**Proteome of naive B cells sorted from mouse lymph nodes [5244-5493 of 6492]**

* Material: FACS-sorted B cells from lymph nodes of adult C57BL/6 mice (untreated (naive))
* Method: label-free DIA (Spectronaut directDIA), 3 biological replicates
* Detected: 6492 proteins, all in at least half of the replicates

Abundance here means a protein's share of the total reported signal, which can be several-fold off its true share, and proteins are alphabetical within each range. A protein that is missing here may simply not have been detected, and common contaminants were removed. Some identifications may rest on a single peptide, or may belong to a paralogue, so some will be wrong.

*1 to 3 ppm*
* Aars2
* Abcc1
* Adat1
* Adat2
* Adnp2
* Aff4
* Alg3
* Amfr
* Ammecr1l
* Arap2
* Arfgap3
* Arhgap12
* Arhgap24
* Arl6ip6
* Asf1b
* Atf2
* Atg12
* Atg16l2
* Atxn1l
* Aven
* B3gat3
* B3GNT2
* Bag4
* Bahd1
* Bcl7a
* Bcl9l
* Bet1
* Bltp2
* Bnip2
* Btd
* Cap2
* Ccs
* Cd1d1
* Cdc26
* Cdc34
* Cdc37l1
* Cdyl2
* Cep63
* Cep68
* Cep95
* Cep97
* Chchd6
* Ciao2a
* Clasrp
* Cmss1
* Coa6
* Col3a1
* Commd6
* Comp
* Coq4
* Cryzl2
* Csad
* Dalrd3
* Dclk2
* Dcp2
* Degs1
* Dgat1
* Dusp28
* Eeig1
* Egln1
* Eif2ak3
* Elf4
* Eml1
* Epn3
* Ergic2
* Fam120c
* Fanci
* Fchsd1
* Flcn
* Flywch1
* Fndc3a
* Foxj2
* Fyco1
* Galnt12
* Galnt7
* Ggact
* Gna11
* Gorasp1
* Gpbp1
* Gpsm1
* Gpx3
* Gramd2b
* Gse1
* H2-Q10
* H2bc18
* Hace1
* Haus8
* Hells
* Hikeshi
* Hirip3
* Hsd17b7
* Igkv5-48
* Ilrun
* Ino80b
* Inpp4b
* Isca1
* Itgb1bp1
* Jak2
* Kansl2
* Kctd10
* Kdm4a
* Kif19
* Lat2
* Lax1
* Lias
* Lmtk2
* Lrrfip2
* Lxn
* Man1a2
* Mapkap1
* Mast3
* Med22
* Mettl23
* Micos10
* Micu1
* Mien1
* Mlxip
* Mmgt1
* Mplkip
* Mpv17
* Mrpl34
* Mrpl51
* Mrpl57
* Mrps33
* Mtrf1l
* Mtrfr
* N4bp1
* Naa20
* Nars2
* Nckipsd
* Nde1
* Ndufb1
* Necap1
* Nopchap1
* Nsd1
* Nudt15
* Nufip2
* Ogfod3
* Otud1
* P01630, Ig kappa chain V-II region 7S34.1
* P01660, Ig kappa chain V-III region PC 3741/TEPC 111
* P01662, Ig kappa chain V-III region ABPC 22/PC 9245
* P01796, Ig heavy chain V-III region A4
* Pam16
* Papolg
* Pcp4
* Pea15
* Peak1
* Pfn3
* Pgghg
* Phf12
* Pisd
* Pla2g15
* Plcb3
* Plpp6
* Pnpla6
* Polm
* Polr2j
* Polr2m
* Pphln1
* Prdm10
* Prkx
* Psen2
* Ptp4a3
* Ptrhd1
* Pttg1ip
* Pus3
* Q5XFZ0, UPF0711 protein C18orf21 homolog
* Rab6b
* Rad18
* Rcn3
* Reep4
* Rere
* Rnf123
* Rnf14
* Rnf216
* Romo1
* Rpain
* Rrad
* Rsrc1
* Rwdd4
* Scd2
* Sdc4
* Selenoi
* Senp6
* Setd7
* Siglec1
* Slc38a1
* Slc4a2
* Slc4a7
* Smcr8
* Smn1
* Smr3a
* Smyd3
* Snap47
* Sppl2a
* Spryd3
* Spryd7
* St3gal1
* Stk11
* Supt7l
* Tab2
* Tada2b
* Taf11
* Tango2
* Taok2
* Tarbp2
* Tbrg1
* Tdrd3
* Tex264
* Thy1
* Tm6sf1
* Tmed4
* Tmem115
* Tmem131l
* Tmem134
* Tmem222
* Tmem260
* Tmub1
* Tnfrsf13b
* Tns3
* Trim12a
* Trip4
* Trmt10a
* Trub1
* Tsc22d2
* Tsen2
* Tspan31
* Tstd3
* Ttc9c
* Tyw1
* Ubn1
* Usp12
* Usp36
* Utrn
* Vcpkmt
* Vmp1
* Wdr13
* Wdr41
* Wdr53
* Xiap
* Zc3h7a
* Zfp91
* Zfyve19
* Znf106
* Znf330
* Znf511
* Znf574
* Znf583
* Znf652